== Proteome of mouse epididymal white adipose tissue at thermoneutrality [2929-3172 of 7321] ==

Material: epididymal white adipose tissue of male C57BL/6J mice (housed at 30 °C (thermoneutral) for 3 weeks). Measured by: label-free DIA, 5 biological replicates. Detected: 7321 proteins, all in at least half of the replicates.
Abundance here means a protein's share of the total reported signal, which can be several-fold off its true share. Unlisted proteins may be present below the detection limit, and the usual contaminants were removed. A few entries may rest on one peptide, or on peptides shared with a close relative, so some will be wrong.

* Ggps1 – Geranylgeranyl pyrophosphate synthase	25 ppm
* Bola2 – BolA-like protein 2	25 ppm
* Fhl3 – Four and a half LIM domains protein 3	25 ppm
* Lsm2 – U6 snRNA-associated Sm-like protein LSm2	25 ppm
* Smap2 – Stromal membrane-associated protein 2	25 ppm
* Rab9b/Rab9a – Ras-related protein Rab-9B	25 ppm
* Camk2b/Camk2d/Camk2g – Calcium/calmodulin-dependent protein kinase type II subunit beta	25 ppm
* D3Ertd751e – UPF0462 protein C4orf33 homolog	25 ppm
* Mms19 – MMS19 nucleotide excision repair protein homolog	25 ppm
* Ubqln4 – Ubiquilin-4	25 ppm
* Gk – Glycerol kinase	25 ppm
* Plxnb2 – Plexin-B2	25 ppm
* Lyn – Tyrosine-protein kinase Lyn	25 ppm
* Loxl1 – Lysyl oxidase homolog 1	25 ppm
* Scrib – Protein scribble homolog	25 ppm
* Camk1 – Calcium/calmodulin-dependent protein kinase type 1	25 ppm
* Ptgfrn – Prostaglandin F2 receptor negative regulator	25 ppm
* Nek9 – Serine/threonine-protein kinase Nek9	25 ppm
* Eif4e3 – Eukaryotic translation initiation factor 4E type 3	25 ppm
* Cutc – Copper homeostasis protein cutC homolog	25 ppm
* Rwdd1 – RWD domain-containing protein 1	25 ppm
* Ighv1-84 – Immunoglobulin heavy variable 1-84	25 ppm
* Cacna2d1 – Voltage-dependent calcium channel subunit alpha-2/delta-1	25 ppm
* Mrpl50 – Large ribosomal subunit protein mL50	25 ppm
* Sars2 – Serine--tRNA ligase, mitochondrial	25 ppm
* P01636 – Ig kappa chain V-V region MOPC 149	25 ppm
* Scamp4 – Secretory carrier-associated membrane protein 4	25 ppm
* Smc3 – Structural maintenance of chromosomes protein 3	25 ppm
* Gfpt2 – Glutamine--fructose-6-phosphate aminotransferase [isomerizing] 2	25 ppm
* Svip – Small VCP/p97-interacting protein	25 ppm
* Kyat1 – Kynurenine--oxoglutarate transaminase 1	25 ppm
* Slc25a35 – Solute carrier family 25 member 35	25 ppm
* Amacr – Alpha-methylacyl-CoA racemase	25 ppm
* Vps37a – Vacuolar protein sorting-associated protein 37A	25 ppm
* Camk2g – Calcium/calmodulin-dependent protein kinase type II subunit gamma	25 ppm
* Ank2/Afg3l2 – Ankyrin-2	25 ppm
* Nae1 – NEDD8-activating enzyme E1 regulatory subunit	25 ppm
* Fam234a – Protein FAM234A	25 ppm
* Arpc1a/Arpc1b – Actin-related protein 2/3 complex subunit 1A	25 ppm
* Sigirr – Single Ig IL-1-related receptor	25 ppm
* Endog – Endonuclease G, mitochondrial	25 ppm
* Dnaja3 – DnaJ homolog subfamily A member 3, mitochondrial	25 ppm
* Stxbp2 – Syntaxin-binding protein 2	25 ppm
* Safb/Safb2 – Scaffold attachment factor B1	25 ppm
* Ablim3 – Actin-binding LIM protein 3	25 ppm
* Rab3gap2 – Rab3 GTPase-activating protein non-catalytic subunit	25 ppm
* Nudt12 – NAD-capped RNA hydrolase NUDT12	25 ppm
* Tbc1d17 – TBC1 domain family member 17	25 ppm
* Bnip1 – Vesicle transport protein SEC20	25 ppm
* Scrn3 – Secernin-3	25 ppm
* Mtor – Serine/threonine-protein kinase mTOR	25 ppm
* Pnliprp1 – Inactive pancreatic lipase-related protein 1	25 ppm
* Cd55 – Complement decay-accelerating factor, GPI-anchored	25 ppm
* Degs1 – Sphingolipid delta(4)-desaturase DES1	25 ppm
* Hectd1 – E3 ubiquitin-protein ligase HECTD1	25 ppm
* Bub3 – Mitotic checkpoint protein BUB3	25 ppm
* Paf1 – RNA polymerase II-associated factor 1 homolog	25 ppm
* Prpsap1 – Phosphoribosyl pyrophosphate synthase-associated protein 1	25 ppm
* Slc12a7 – Solute carrier family 12 member 7	24 ppm
* Srp9 – Signal recognition particle 9 kDa protein	24 ppm
* Fas – Tumor necrosis factor receptor superfamily member 6	24 ppm
* Nrp1 – Neuropilin-1	24 ppm
* Abhd6 – Monoacylglycerol lipase ABHD6	24 ppm
* Adcy5 – Adenylate cyclase type 5	24 ppm
* Hnrnpll – Heterogeneous nuclear ribonucleoprotein L-like	24 ppm
* Gfm1 – Elongation factor G, mitochondrial	24 ppm
* Inpp5k – Inositol polyphosphate 5-phosphatase K	24 ppm
* Cdc123 – Translation initiation factor eIF2 assembly protein	24 ppm
* Slirp – SRA stem-loop-interacting RNA-binding protein, mitochondrial	24 ppm
* Ikbkb – Inhibitor of nuclear factor kappa-B kinase subunit beta	24 ppm
* Git1 – ARF GTPase-activating protein GIT1	24 ppm
* Tmem123 – Porimin	24 ppm
* Slc38a10 – Solute carrier family 38 member 10	24 ppm
* Pdcl3 – Phosducin-like protein 3	24 ppm
* Bcas3 – BCAS3 microtubule associated cell migration factor	24 ppm
* Uba6 – Ubiquitin-like modifier-activating enzyme 6	24 ppm
* Usp7 – Ubiquitin carboxyl-terminal hydrolase 7	24 ppm
* Smad2/Smad3 – Mothers against decapentaplegic homolog 2	24 ppm
* Hephl1/Cp/Heph – Ferroxidase HEPHL1	24 ppm
* Lamtor2 – Ragulator complex protein LAMTOR2	24 ppm
* Ttc1 – Tetratricopeptide repeat protein 1	24 ppm
* Cyp51a1 – Lanosterol 14-alpha demethylase	24 ppm
* Rfk – Riboflavin kinase	24 ppm
* Gmppa – Mannose-1-phosphate guanylyltransferase regulatory subunit alpha	24 ppm
* Ptcd3 – Small ribosomal subunit protein mS39	24 ppm
* Timm21 – Mitochondrial import inner membrane translocase subunit Tim21	24 ppm
* Dmpk – Myotonin-protein kinase	24 ppm
* Tmem192 – Transmembrane protein 192	24 ppm
* Stx2 – Syntaxin-2	24 ppm
* Tmem165 – Putative divalent cation/proton antiporter TMEM165	24 ppm
* Mia2 – Melanoma inhibitory activity protein 2	24 ppm
* Ano6 – Anoctamin-6	24 ppm
* Ube2j1 – Ubiquitin-conjugating enzyme E2 J1	24 ppm
* Plcg1 – 1-phosphatidylinositol 4,5-bisphosphate phosphodiesterase gamma-1	24 ppm
* Itgb4 – Integrin beta-4	24 ppm
* Stk4 – Serine/threonine-protein kinase 4	24 ppm
* Dhx29 – ATP-dependent RNA helicase DHX29	24 ppm
* Pdk2 – [Pyruvate dehydrogenase (acetyl-transferring)] kinase isozyme 2, mitochondrial	24 ppm
* Sspn – Sarcospan	24 ppm
* Tbc1d15 – TBC1 domain family member 15	24 ppm
* Pggt1b – Geranylgeranyl transferase type-1 subunit beta	24 ppm
* Tnfaip8 – Tumor necrosis factor alpha-induced protein 8	24 ppm
* Ptprg – Receptor-type tyrosine-protein phosphatase gamma	24 ppm
* Cwf19l1 – CWF19-like protein 1	24 ppm
* Coq3 – Ubiquinone biosynthesis O-methyltransferase, mitochondrial	24 ppm
* Dnmt1 – DNA (cytosine-5)-methyltransferase 1	24 ppm
* F3 – Tissue factor	24 ppm
* Sec23b – Protein transport protein Sec23B	24 ppm
* Clns1a – Methylosome subunit pICln	24 ppm
* Diaph2 – Protein diaphanous homolog 2	24 ppm
* Saa4 – Serum amyloid A-4 protein	24 ppm
* Sgk3/Sgk2 – Serine/threonine-protein kinase Sgk3	24 ppm
* Smpd2 – Sphingomyelin phosphodiesterase 2	24 ppm
* Q6PIU9 – Uncharacterized protein FLJ45252 homolog	24 ppm
* Gnpda1 – Glucosamine-6-phosphate deaminase 1	24 ppm
* Osgep – tRNA N6-adenosine threonylcarbamoyltransferase	24 ppm
* Manba – Beta-mannosidase	24 ppm
* Rdh11 – Retinol dehydrogenase 11	24 ppm
* Gtpbp1 – GTP-binding protein 1	24 ppm
* Dgat2 – Diacylglycerol O-acyltransferase 2	23 ppm
* Cdk5 – Cyclin-dependent kinase 5	23 ppm
* Usp24 – Ubiquitin carboxyl-terminal hydrolase 24	23 ppm
* Smad1/Smad5/Smad2/… – Mothers against decapentaplegic homolog 1	23 ppm
* Ago2 – Protein argonaute-2	23 ppm
* Coq6 – Ubiquinone biosynthesis monooxygenase COQ6, mitochondrial	23 ppm
* Txndc9 – Thioredoxin domain-containing protein 9	23 ppm
* Timm44 – Mitochondrial import inner membrane translocase subunit TIM44	23 ppm
* Hddc2 – 5'-deoxynucleotidase HDDC2	23 ppm
* Aldh3a1/Aldh3a2 – Aldehyde dehydrogenase, dimeric NADP-preferring	23 ppm
* Mrtfb – Myocardin-related transcription factor B	23 ppm
* Wwox – WW domain-containing oxidoreductase	23 ppm
* Farp1 – FERM, ARHGEF and pleckstrin domain-containing protein 1	23 ppm
* Hgsnat – Heparan-alpha-glucosaminide N-acetyltransferase	23 ppm
* P84750 – Ig kappa chain V region Mem5	23 ppm
* Ece1 – Endothelin-converting enzyme 1	23 ppm
* Deptor – DEP domain-containing mTOR-interacting protein	23 ppm
* Slc36a2 – Proton-coupled amino acid transporter 2	23 ppm
* Tor1a – Torsin-1A	23 ppm
* Tex264 – Testis-expressed protein 264 homolog	23 ppm
* Comtd1 – Catechol O-methyltransferase domain-containing protein 1	23 ppm
* Stk3/Stk4 – Serine/threonine-protein kinase 3	23 ppm
* Rab3gap1 – Rab3 GTPase-activating protein catalytic subunit	23 ppm
* Ube2h – Ubiquitin-conjugating enzyme E2 H	23 ppm
* Fadd – FAS-associated death domain protein	23 ppm
* Tbc1d4 – TBC1 domain family member 4	23 ppm
* Hfe – Hereditary hemochromatosis protein homolog	23 ppm
* Khk – Ketohexokinase	23 ppm
* Antxr2 – Anthrax toxin receptor 2	23 ppm
* Sh3pxd2a – SH3 and PX domain-containing protein 2A	23 ppm
* Appl2 – DCC-interacting protein 13-beta	23 ppm
* Dkc1 – H/ACA ribonucleoprotein complex subunit DKC1	23 ppm
* Lsm1 – U6 snRNA-associated Sm-like protein LSm1	23 ppm
* Nt5c3a – Cytosolic 5'-nucleotidase 3A	23 ppm
* Srrt – Serrate RNA effector molecule homolog	23 ppm
* Snca/Sncb – Alpha-synuclein	23 ppm
* Map2k2 – Dual specificity mitogen-activated protein kinase kinase 2	23 ppm
* Slc44a1 – Choline transporter-like protein 1	23 ppm
* Tbl1xr1/Tbl1x – F-box-like/WD repeat-containing protein TBL1XR1	23 ppm
* Casp9 – Caspase-9	23 ppm
* Mrpl16 – Large ribosomal subunit protein uL16m	23 ppm
* Oxr1 – Oxidation resistance protein 1	23 ppm
* Gsdmd – Gasdermin-D	23 ppm
* B3galt2 – Beta-1,3-galactosyltransferase 2	23 ppm
* Rbpms2/Rbpms – RNA-binding protein with multiple splicing 2	23 ppm
* Crtap – Cartilage-associated protein	23 ppm
* Cap2 – Adenylyl cyclase-associated protein 2	23 ppm
* Serbp1 – SERPINE1 mRNA-binding protein 1	23 ppm
* Aup1 – Lipid droplet-regulating VLDL assembly factor AUP1	23 ppm
* Strip1 – Striatin-interacting protein 1	23 ppm
* Ric8a – Chaperone Ric-8A	23 ppm
* Msi2 – RNA-binding protein Musashi homolog 2	23 ppm
* Nceh1 – Neutral cholesterol ester hydrolase 1	23 ppm
* Rbm47 – RNA-binding protein 47	23 ppm
* Tmem126a – Transmembrane protein 126A	23 ppm
* Snx4 – Sorting nexin-4	23 ppm
* Prrc2a – Protein PRRC2A	23 ppm
* Dnajb1 – DnaJ homolog subfamily B member 1	23 ppm
* Psip1 – PC4 and SFRS1-interacting protein	23 ppm
* Sdf2 – Stromal cell-derived factor 2	23 ppm
* Ngly1 – Peptide-N(4)-(N-acetyl-beta-glucosaminyl)asparagine amidase	23 ppm
* Tcea1 – Transcription elongation factor A protein 1	23 ppm
* Mtpap – Poly(A) RNA polymerase, mitochondrial	23 ppm
* Dst – Dystonin	23 ppm
* Vsir – V-type immunoglobulin domain-containing suppressor of T-cell activation	23 ppm
* Mocs2 – Molybdopterin synthase sulfur carrier subunit	23 ppm
* Pde2a – cGMP-dependent 3',5'-cyclic phosphodiesterase	23 ppm
* Lhpp – Phospholysine phosphohistidine inorganic pyrophosphate phosphatase	23 ppm
* Pdia5 – Protein disulfide-isomerase A5	23 ppm
* Mtarc1 – Mitochondrial amidoxime-reducing component 1	23 ppm
* Nrip2 – Nuclear receptor-interacting protein 2	23 ppm
* Xpnpep3 – Xaa-Pro aminopeptidase 3	23 ppm
* Mks1 – Tectonic-like complex member MKS1	23 ppm
* Rela – Transcription factor p65	23 ppm
* Ptrhd1 – Putative peptidyl-tRNA hydrolase PTRHD1	23 ppm
* Fuom – Fucose mutarotase	22 ppm
* Mlycd – Malonyl-CoA decarboxylase, mitochondrial	22 ppm
* Mospd2 – Motile sperm domain-containing protein 2	22 ppm
* Lmcd1 – LIM and cysteine-rich domains protein 1	22 ppm
* Pmvk – Phosphomevalonate kinase	22 ppm
* Fads1 – Acyl-CoA (8-3)-desaturase	22 ppm
* Srsf9 – Serine/arginine-rich splicing factor 9	22 ppm
* Sart3 – Spliceosome associated factor 3, U4/U6 recycling protein	22 ppm
* Ilvbl – 2-hydroxyacyl-CoA lyase 2	22 ppm
* Dus3l – tRNA-dihydrouridine(47) synthase [NAD(P)(+)]-like	22 ppm
* Eif2b2 – Translation initiation factor eIF2B subunit beta	22 ppm
* Agfg2 – Arf-GAP domain and FG repeat-containing protein 2	22 ppm
* Lss – Lanosterol synthase	22 ppm
* Tma7 – Translation machinery-associated protein 7	22 ppm
* Vps28 – Vacuolar protein sorting-associated protein 28 homolog	22 ppm
* Creb1 – Cyclic AMP-responsive element-binding protein 1	22 ppm
* Slc16a7 – Monocarboxylate transporter 2	22 ppm
* Atg4b – Cysteine protease ATG4B	22 ppm
* Ikbkg – NF-kappa-B essential modulator	22 ppm
* Abhd10 – Palmitoyl-protein thioesterase ABHD10, mitochondrial	22 ppm
* Rpa3 – Replication protein A 14 kDa subunit	22 ppm
* Alkbh3 – Alpha-ketoglutarate-dependent dioxygenase alkB homolog 3	22 ppm
* Colec12 – Collectin-12	22 ppm
* Mrpl45 – Large ribosomal subunit protein mL45	22 ppm
* Selenot – Thioredoxin reductase-like selenoprotein T	22 ppm
* Dcakd – Dephospho-CoA kinase domain-containing protein	22 ppm
* Ifngr1 – Interferon gamma receptor 1	22 ppm
* Ocrl – Inositol polyphosphate 5-phosphatase OCRL	22 ppm
* Shmt1 – Serine hydroxymethyltransferase, cytosolic	22 ppm
* Trappc2l – Trafficking protein particle complex subunit 2-like protein	22 ppm
* Crot – Peroxisomal carnitine O-octanoyltransferase	22 ppm
* Timm23 – Mitochondrial import inner membrane translocase subunit Tim23	22 ppm
* Wdr37 – WD repeat-containing protein 37	22 ppm
* Q9CYI0 – Protein Njmu-R1	22 ppm
* Ptpmt1 – Phosphatidylglycerophosphatase and protein-tyrosine phosphatase 1	22 ppm
* Dpy30 – Protein dpy-30 homolog	22 ppm
* Klc2/Klc4 – Kinesin light chain 2	22 ppm
* Pik3ap1 – Phosphoinositide 3-kinase adapter protein 1	22 ppm
* Taco1 – Translational activator of cytochrome c oxidase 1	22 ppm
* Rap2a – Ras-related protein Rap-2a	22 ppm
* Ctdspl/Ctdsp1 – CTD small phosphatase-like protein	22 ppm
* Slc27a4 – Long-chain fatty acid transport protein 4	22 ppm
* Thtpa – Thiamine-triphosphatase	22 ppm
* Nfat5 – Nuclear factor of activated T-cells 5	22 ppm
* Htatsf1 – 17S U2 SnRNP complex component HTATSF1	22 ppm
* Aldh1a2 – Retinal dehydrogenase 2	22 ppm
* Fam120c – Constitutive coactivator of PPAR-gamma-like protein 2	22 ppm
* Macf1 – Microtubule-actin cross-linking factor 1, isoforms 1/2/3/4	22 ppm
* Stk39 – STE20/SPS1-related proline-alanine-rich protein kinase	22 ppm
* Ptp4a1 – Protein tyrosine phosphatase type IVA 1	22 ppm